**SEC7 domain-containing protein (OsJ_24760) in Oryza sativa**

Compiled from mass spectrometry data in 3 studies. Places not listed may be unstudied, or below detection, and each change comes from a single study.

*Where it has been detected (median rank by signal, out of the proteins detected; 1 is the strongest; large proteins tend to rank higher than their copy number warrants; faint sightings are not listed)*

  cultured cells | #200 of 1900 (1 study)
  leaf | #1900 of 7700 (2 studies, 1800 to 2000)
  seed | #2000 of 6000 (1 study)